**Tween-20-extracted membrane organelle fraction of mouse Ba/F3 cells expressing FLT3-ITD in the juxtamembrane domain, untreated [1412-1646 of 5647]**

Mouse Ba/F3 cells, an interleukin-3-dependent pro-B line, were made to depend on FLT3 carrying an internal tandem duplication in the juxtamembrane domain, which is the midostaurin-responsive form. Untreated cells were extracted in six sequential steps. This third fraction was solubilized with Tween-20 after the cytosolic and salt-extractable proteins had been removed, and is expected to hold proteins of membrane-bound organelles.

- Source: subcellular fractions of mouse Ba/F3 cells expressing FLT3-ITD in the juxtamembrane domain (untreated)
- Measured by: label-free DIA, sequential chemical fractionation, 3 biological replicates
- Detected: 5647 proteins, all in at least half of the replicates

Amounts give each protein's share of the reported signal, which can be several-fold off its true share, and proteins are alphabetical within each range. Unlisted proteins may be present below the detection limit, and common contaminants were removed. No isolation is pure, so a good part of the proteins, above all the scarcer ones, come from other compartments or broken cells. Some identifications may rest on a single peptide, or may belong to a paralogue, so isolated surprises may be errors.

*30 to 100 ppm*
Gene	Accession	Protein	Usual location
Abcc4	E9Q236	ATP-binding cassette sub-family C member 4	basolateral cell membrane and apical cell membrane
Abhd11	Q8K4F5	sn-1-specific diacylglycerol lipase ABHD11	mitochondrion
Acin1	Q9JIX8	Apoptotic chromatin condensation inducer in the nucleus	nucleus and nucleoplasm
Acot2	Q9QYR9	Acyl-coenzyme A thioesterase 2, mitochondrial	mitochondrion
Acot9	Q9R0X4	Acyl-coenzyme A thioesterase 9, mitochondrial	mitochondrion
Acsl6	Q91WC3	Long-chain-fatty-acid--CoA ligase 6	mitochondrion and peroxisome
Actl6a	Q9Z2N8	Actin-like protein 6A	nucleus
Adam17	Q9Z0F8	Disintegrin and metalloproteinase domain-containing protein 17	cell membrane and secreted
Afg3l2	Q8JZQ2	Mitochondrial inner membrane m-AAA protease component AFG3L2	mitochondrion
Akap1	O08715	A-kinase anchor protein 1, mitochondrial	mitochondrion and endoplasmic reticulum
Alas1	Q8VC19	5-aminolevulinate synthase, non-specific, mitochondrial	mitochondrion
Ap2m1	P84091	AP-2 complex subunit mu	cell membrane and membrane
Arf4	P61750	ADP-ribosylation factor 4	Golgi and membrane
Arfrp1	Q8BXL7	ADP-ribosylation factor-related protein 1	Golgi
Arpc5l	Q9D898	Actin-related protein 2/3 complex subunit 5-like protein	cytoplasm and cytoskeleton
Asb6	Q91ZU1	Ankyrin repeat and SOCS box protein 6	cytoplasm
Atp6ap2	Q9CYN9	Renin receptor	endoplasmic reticulum and lysosome
Atxn2l	Q7TQH0	Ataxin-2-like protein	membrane and cytoplasm
B4galnt1	Q09200	Beta-1,4 N-acetylgalactosaminyltransferase 1	Golgi
Bag6	Q9Z1R2	Large proline-rich protein BAG6	cytoplasm and cytosol
Bcap29	Q61334	B-cell receptor-associated protein 29	endoplasmic reticulum
Bckdhb	Q6P3A8	2-oxoisovalerate dehydrogenase subunit beta, mitochondrial	mitochondrion
Bclaf1	Q8K019	Bcl-2-associated transcription factor 1	cytoplasm and nucleus
Bnip3	O55003	BCL2/adenovirus E1B 19 kDa protein-interacting protein 3	mitochondrion
Cab39	Q06138	Calcium-binding protein 39	cytoplasm
Cab39l	Q9DB16	Calcium-binding protein 39-like	
Casp8	O89110	Caspase-8	cytoplasm and nucleus
Cbfb	Q08024	Core-binding factor subunit beta	nucleus
Ccar2	Q8VDP4	Cell cycle and apoptosis regulator protein 2	nucleus and cytoplasm
Ccdc47	Q9D024	PAT complex subunit CCDC47	endoplasmic reticulum and rough endoplasmic reticulum membrane
Cd48	P18181	CD48 antigen	cell membrane and membrane raft
Chchd3	Q9CRB9	MICOS complex subunit Mic19	mitochondrion and cytoplasm
Chmp6	P0C0A3	Charged multivesicular body protein 6	endomembrane system and endosome membrane
Chp1	P61022	Calcineurin B homologous protein 1	nucleus and cytoplasm
Cmc1	Q9CPZ8	COX assembly mitochondrial protein homolog	mitochondrion
Cnn2	Q08093	Calponin-2	
Coa7	Q921H9	Cytochrome c oxidase assembly factor 7	mitochondrion
Coasy	Q9DBL7	Bifunctional coenzyme A synthase	cytoplasm and mitochondrion
Commd3	Q63829	COMM domain-containing protein 3	cytoplasm and nucleus
Comtd1	Q8BIG7	Catechol O-methyltransferase domain-containing protein 1	membrane
Cops2	P61202	COP9 signalosome complex subunit 2	cytoplasm and nucleus
Cox7c	P17665	Cytochrome c oxidase subunit 7C, mitochondrial	mitochondrion
Cpd	O89001	Carboxypeptidase D	cell membrane
Csde1	Q91W50	Cold shock domain-containing protein E1	cytoplasm and stress granule
Csf2rb	P26955	Cytokine receptor common subunit beta	membrane
Ctps1	P70698	CTP synthase 1	cytoplasm and cytosol
Cyp11a1	Q9QZ82	Cholesterol side-chain cleavage enzyme, mitochondrial	mitochondrion
D2hgdh	Q8CIM3	D-2-hydroxyglutarate dehydrogenase, mitochondrial	mitochondrion
Dctn2	Q99KJ8	Dynactin subunit 2	cytoplasm and cytoskeleton
Ddx1	Q91VR5	ATP-dependent RNA helicase DDX1	nucleus and cytoplasm
Ddx46	Q569Z5	Probable ATP-dependent RNA helicase DDX46	nucleus and cajal body
Decr1	Q9CQ62	2,4-dienoyl-CoA reductase [(3E)-enoyl-CoA-producing], mitochondrial	mitochondrion
Echdc1	Q9D9V3	Ethylmalonyl-CoA decarboxylase	cytoplasm and cytosol
Egfl7	Q9QXT5	Epidermal growth factor-like protein 7	secreted and extracellular space
Eif1ad	Q3THJ3	Probable RNA-binding protein EIF1AD	nucleus
Eif3h	Q91WK2	Eukaryotic translation initiation factor 3 subunit H	cytoplasm
Eif4a2	P10630	Eukaryotic initiation factor 4A-II	
Elac2	Q80Y81	Zinc phosphodiesterase ELAC protein 2	mitochondrion and nucleus
Elob	P62869	Elongin-B	nucleus
Epb41	P48193	Protein 4.1	nucleus and cytoplasm
Epx	P49290	Eosinophil peroxidase	cytoplasmic granule
Erlin2	Q8BFZ9	Erlin-2	endoplasmic reticulum
Etf1	Q8BWY3	Eukaryotic peptide chain release factor subunit 1	cytoplasm
Fam114a2	Q8VE88	Protein FAM114A2	
Fen1	P39749	Flap endonuclease 1	nucleus and nucleolus
Fkbp3	Q62446	Peptidyl-prolyl cis-trans isomerase FKBP3	nucleus
Fubp3	Fubp3		
Fuca1	Q99LJ1	Tissue alpha-L-fucosidase	lysosome
Gak	Q99KY4	Cyclin-G-associated kinase	cytoplasm and perinuclear region
Galnt1	O08912	Polypeptide N-acetylgalactosaminyltransferase 1	Golgi and secreted
Galnt7	Q80VA0	N-acetylgalactosaminyltransferase 7	Golgi
Gfm2	Q8R2Q4	Ribosome-releasing factor 2, mitochondrial	mitochondrion
Ggt7	Q99JP7	Glutathione hydrolase 7	membrane
Ghitm	Q91VC9	Growth hormone-inducible transmembrane protein	mitochondrion
Glmp	Q9JHJ3	Glycosylated lysosomal membrane protein	lysosome
Golga5	Q9QYE6	Golgin subfamily A member 5	Golgi
Golm1	Q91XA2	Golgi membrane protein 1	Golgi
Gpaa1	Q9WTK3	GPI-anchor transamidase component GPAA1	endoplasmic reticulum
Gps1	Q99LD4	COP9 signalosome complex subunit 1	cytoplasm and nucleus
Grn	P28798	Progranulin	secreted and lysosome
Gtpbp1	O08582	GTP-binding protein 1	cytoplasm
Guk1	Q64520	Guanylate kinase	photoreceptor inner segment and cytoplasm
Gypc	Q78HU7	Glycophorin-C	cell membrane
H1f0	H1f0		
Hddc2	Q3SXD3	5'-deoxynucleotidase HDDC2	
Heatr3	Q8BQM4	HEAT repeat-containing protein 3	
Hmgn5	Q9JL35	High mobility group nucleosome-binding domain-containing protein 5	nucleus
Hnrnpa3	Q8BG05	Heterogeneous nuclear ribonucleoprotein A3	nucleus
Hnrnpll	Q921F4	Heterogeneous nuclear ribonucleoprotein L-like	
Hsdl2	Q2TPA8	Hydroxysteroid dehydrogenase-like protein 2	peroxisome and mitochondrion
Iap	Iap		
Impa2	Q91UZ5	Inositol monophosphatase 2	cytoplasm
Itgb6	Q9Z0T9	Integrin beta-6	cell membrane and cell junction
Itpa	Q9D892	Inosine triphosphate pyrophosphatase	cytoplasm
Kpna3	O35344	Importin subunit alpha-4	cytoplasm and nucleus
Lamc1	P02468	Laminin subunit gamma-1	secreted and extracellular space
Lamtor1	Q9CQ22	Ragulator complex protein LAMTOR1	lysosome and late endosome membrane
Lamtor2	Q9JHS3	Ragulator complex protein LAMTOR2	late endosome membrane and lysosome
Larp1	Q6ZQ58	La-related protein 1	cytoplasm and cytoplasmic granule
Lbr	Q3U9G9	Delta(14)-sterol reductase LBR	nucleus and cytoplasm
Lig1	P37913	DNA ligase 1	nucleus
Lmf1	Q3U3R4	Lipase maturation factor 1	endoplasmic reticulum
Lmnb2	P21619	Lamin-B2	nucleus
Lsm6	P62313	U6 snRNA-associated Sm-like protein LSm6	cytoplasm and nucleus
Mad2l1	Q9Z1B5	Mitotic spindle assembly checkpoint protein MAD2A	nucleus and chromosome
Mcl1	P97287	Induced myeloid leukemia cell differentiation protein Mcl-1 homolog	membrane and cytoplasm
Mgst2	A2RST1	Microsomal glutathione S-transferase 2	endoplasmic reticulum and microsome membrane
Mia2	Q91ZV0	Melanoma inhibitory activity protein 2	endoplasmic reticulum
Mipep	A6H611	Mitochondrial intermediate peptidase	mitochondrion
Mpc1	P63030	Mitochondrial pyruvate carrier 1	mitochondrion
Mpp6	Mpp6		
Mri1	Q9CQT1	Methylthioribose-1-phosphate isomerase	cytoplasm and nucleus
Mrpl11	Q9CQF0	Large ribosomal subunit protein uL11m	mitochondrion
Mrpl20	Q9CQL4	Large ribosomal subunit protein bL20m	mitochondrion
Mrpl22	Q8BU88	Large ribosomal subunit protein uL22m	mitochondrion
Mrpl23	O35972	Large ribosomal subunit protein uL23m	mitochondrion
Mrpl43	Q99N89	Large ribosomal subunit protein mL43	mitochondrion
Mrpl47	Q8K2Y7	Large ribosomal subunit protein uL29m	mitochondrion
Mrps25	Q9D125	Small ribosomal subunit protein mS25	mitochondrion
Mrps5	Q99N87	Small ribosomal subunit protein uS5m	mitochondrion
Msh6	P54276	DNA mismatch repair protein Msh6	nucleus and chromosome
Mtmr3	Q8K296	Phosphatidylinositol-3,5-bisphosphate 3-phosphatase MTMR3	cytoplasm and cytosol
Myl12a	Myl12a		
Napg	Q9CWZ7	Gamma-soluble NSF attachment protein	membrane and Golgi
Naxd	Q9CZ42	ATP-dependent (S)-NAD(P)H-hydrate dehydratase	mitochondrion
Ncbp1	Q3UYV9	Nuclear cap-binding protein subunit 1	nucleus and cytoplasm
Ncbp2	Q9CQ49	Nuclear cap-binding protein subunit 2	nucleus and cytoplasm
Ndufa10	Q99LC3	NADH dehydrogenase [ubiquinone] 1 alpha subcomplex subunit 10, mitochondrial	mitochondrion
Ndufa5	Q9CPP6	NADH dehydrogenase [ubiquinone] 1 alpha subcomplex subunit 5	mitochondrion
Ndufaf7	Q9CWG8	Protein arginine methyltransferase NDUFAF7, mitochondrial	mitochondrion
Ndufc2	Q9CQ54	NADH dehydrogenase [ubiquinone] 1 subunit C2	mitochondrion
Ndufs4	Q9CXZ1	NADH dehydrogenase [ubiquinone] iron-sulfur protein 4, mitochondrial	mitochondrion
Ndufv3	Q8BK30	NADH dehydrogenase [ubiquinone] flavoprotein 3, mitochondrial	mitochondrion
Nhp2	Q9CRB2	H/ACA ribonucleoprotein complex subunit 2	nucleus and nucleolus
Nle1	Q8VEJ4	Notchless protein homolog 1	nucleus and nucleolus
Nop16	Q9CPT5	Nucleolar protein 16	nucleus and nucleolus
Npc2	Q9Z0J0	NPC intracellular cholesterol transporter 2	secreted and endoplasmic reticulum
Nptn	P97300	Neuroplastin	cell membrane and postsynaptic density
Nup62	Q63850	Nuclear pore glycoprotein p62	nucleus and nuclear pore complex
Os9	Q8K2C7	Protein OS-9	endoplasmic reticulum
Osbp	Q3B7Z2	Oxysterol-binding protein 1	cytoplasm and cytosol
Oxsr1	Q6P9R2	Serine/threonine-protein kinase OSR1	cytoplasm
P3h1	Q3V1T4	Prolyl 3-hydroxylase 1	endoplasmic reticulum and secreted
Pacsin2	Q9WVE8	Protein kinase C and casein kinase substrate in neurons protein 2	cytoplasm and cytoskeleton
Pafah1b2	Q61206	Platelet-activating factor acetylhydrolase IB subunit alpha2	cytoplasm
Palm	Q9Z0P4	Paralemmin-1	cell membrane and cell projection
Paox	Q8C0L6	Peroxisomal N(1)-acetyl-spermine/spermidine oxidase	peroxisome and cytoplasm
Pbdc1	Q9D0B6	Protein PBDC1	
Pbk	Q9JJ78	Lymphokine-activated killer T-cell-originated protein kinase	
Pcmt1	P23506	Protein-L-isoaspartate(D-aspartate) O-methyltransferase	cytoplasm and cytosol
Pdcd10	Q8VE70	Programmed cell death protein 10	cytoplasm and Golgi
Pdlim1	O70400	PDZ and LIM domain protein 1	cytoplasm and cytoskeleton
Pfdn5	Q9WU28	Prefoldin subunit 5	nucleus
Phf5a	P83870	PHD finger-like domain-containing protein 5A	nucleus
Pigs	Q6PD26	GPI-anchor transamidase component PIGS	endoplasmic reticulum
Pitpna	P53810	Phosphatidylinositol transfer protein alpha isoform	cytoplasm and nucleus
Plin3	Q9DBG5	Perilipin-3	lipid droplet and endosome membrane
Pnp	P23492	Purine nucleoside phosphorylase	cytoplasm
Pol	Pol		
Ppme1	Q8BVQ5	Protein phosphatase methylesterase 1	
Ppp6r3	Q922D4	Serine/threonine-protein phosphatase 6 regulatory subunit 3	cytoplasm and nucleus
Prkar1a	Q9DBC7	cAMP-dependent protein kinase type I-alpha regulatory subunit	cell membrane
Prmt5	Q8CIG8	Protein arginine N-methyltransferase 5	cytoplasm and nucleus
Psme2	P97372	Proteasome activator complex subunit 2	
Psmf1	Q8BHL8	Proteasome inhibitor PI31 subunit	cytoplasm and endoplasmic reticulum
Ptges2	Q8BWM0	Prostaglandin E synthase 2	Golgi and nucleus
Ptpn6	P29351	Tyrosine-protein phosphatase non-receptor type 6	cytoplasm and nucleus
Qki	Q9QYS9	KH domain-containing RNA-binding protein QKI	cytoplasm and nucleus
Rars2	Q3U186	Probable arginine--tRNA ligase, mitochondrial	mitochondrion
Rbbp7	Q60973	Histone-binding protein RBBP7	nucleus
Rbpms	Q9WVB0	RNA-binding protein with multiple splicing	nucleus and cytoplasm
Rer1	Q9CQU3	Protein RER1	Golgi
Rnpep	Q8VCT3	Aminopeptidase B	secreted
Rpa1	Q8VEE4	Replication protein A 70 kDa DNA-binding subunit	nucleus and pml body
Rpa2	Q62193	Replication protein A 32 kDa subunit	nucleus and pml body
Rrbp1	Q99PL5	Ribosome-binding protein 1	endoplasmic reticulum
Rtcb	Q99LF4	RNA-splicing ligase RtcB homolog	nucleus and cytoplasm
Rwdd2b	Q99M03	RWD domain-containing protein 2B	
Sap18	O55128	Histone deacetylase complex subunit SAP18	nucleus and cytoplasm
Sars2	Q9JJL8	Serine--tRNA ligase, mitochondrial	mitochondrion
Sash3	Q8K352	SAM and SH3 domain-containing protein 3	
Scamp3	O35609	Secretory carrier-associated membrane protein 3	membrane
Sccpdh	Q8R127	Saccharopine dehydrogenase-like oxidoreductase	
Scfd1	Q8BRF7	Sec1 family domain-containing protein 1	cytoplasm and endoplasmic reticulum
Sec11a	Q9R0P6	Signal peptidase complex catalytic subunit SEC11A	endoplasmic reticulum
Sec23ip	Q6NZC7	SEC23-interacting protein	cytoplasmic vesicle and copii-coated vesicle membrane
Sec31a	Q3UPL0	Protein transport protein Sec31A	cytoplasm and cytoplasmic vesicle
Sec61a1	P61620	Protein transport protein Sec61 subunit alpha isoform 1	endoplasmic reticulum
Sep-01	Sep-01		
Sep-11	Sep-11		
Slc35b2	Q91ZN5	Adenosine 3'-phospho 5'-phosphosulfate transporter 1	Golgi
Snf8	Q9CZ28	Vacuolar-sorting protein SNF8	cytoplasm and endosome membrane
Snrpd1	P62315	Small nuclear ribonucleoprotein Sm D1	cytoplasm and cytosol
Snx12	O70493	Sorting nexin-12	membrane
Spcs1	Q9D958	Signal peptidase complex subunit 1	endoplasmic reticulum
Spryd4	Q91WK1	SPRY domain-containing protein 4	
Sptan1	P16546	Spectrin alpha chain, non-erythrocytic 1	cytoplasm and cytoskeleton
Srp9	P49962	Signal recognition particle 9 kDa protein	cytoplasm
St3gal2	Q11204	CMP-N-acetylneuraminate-beta-galactosamide-alpha-2,3-sialyltransferase 2	Golgi and secreted
Stat1	P42225	Signal transducer and activator of transcription 1	cytoplasm and nucleus
Stfa1	P35175	Stefin-1	cytoplasm
Stim1	P70302	Stromal interaction molecule 1	cell membrane and endoplasmic reticulum
Sumf1	Q8R0F3	Formylglycine-generating enzyme	endoplasmic reticulum
Tars2	Q3UQ84	Threonine--tRNA ligase, mitochondrial	mitochondrion
Tbxas1	P36423	Thromboxane-A synthase	endoplasmic reticulum
Tex264	E9Q137	Testis-expressed protein 264 homolog	endoplasmic reticulum and cytoplasmic vesicle
Them6	Q80ZW2	Protein THEM6	secreted
Thrap3	Q569Z6	Thyroid hormone receptor-associated protein 3	nucleus and nucleoplasm
Tmco1	Q921L3	Calcium load-activated calcium channel	endoplasmic reticulum and Golgi
Tmem161b	Q8C2L6	Transmembrane protein 161B	cell membrane
Tmem87a	Q8BXN9	Transmembrane protein 87A	cell membrane and Golgi
Tor1aip1	Q921T2	Torsin-1A-interacting protein 1	nucleus
Tor2a	Tor2a		
Tpp1	O89023	Tripeptidyl-peptidase 1	lysosome and melanosome
Tra2a	Q6PFR5	Transformer-2 protein homolog alpha	nucleus
Tsnax	Q9QZE7	Translin-associated protein X	cytoplasm and perinuclear region
Tsta3	Tsta3		
Txndc17	Q9CQM5	Thioredoxin domain-containing protein 17	cytoplasm
Txnrd1	Q9JMH6	Thioredoxin reductase 1, cytoplasmic	cytoplasm
Uba3	Q8C878	NEDD8-activating enzyme E1 catalytic subunit	
Ubac2	Q8R1K1	Ubiquitin-associated domain-containing protein 2	endoplasmic reticulum
Ubap2l	Q80X50	Ubiquitin-associated protein 2-like	nucleus and chromosome
Ube2c	Q9D1C1	Ubiquitin-conjugating enzyme E2 C	
Ube2d3	P61079	Ubiquitin-conjugating enzyme E2 D3	cell membrane and endosome membrane
Ubqln4	Q99NB8	Ubiquilin-4	nucleus and cytoplasm
Upf1	Q9EPU0	Regulator of nonsense transcripts 1	cytoplasm and p-body
Usp7	Q6A4J8	Ubiquitin carboxyl-terminal hydrolase 7	nucleus and cytoplasm
Vars2	Q3U2A8	Valine--tRNA ligase, mitochondrial	mitochondrion
Vasp	P70460	Vasodilator-stimulated phosphoprotein	cytoplasm and cytoskeleton
Vps25	Q9CQ80	Vacuolar protein-sorting-associated protein 25	cytoplasm and endosome membrane
Wwox	Q91WL8	WW domain-containing oxidoreductase	cytoplasm and nucleus
Xrn2	Q9DBR1	5'-3' exoribonuclease 2	nucleus and nucleolus
Yars2	Q8BYL4	Tyrosine--tRNA ligase, mitochondrial	mitochondrion
Yipf4	Q8C407	Protein YIPF4	Golgi
Zpr1	Q62384	Zinc finger protein ZPR1	nucleus and cytoplasm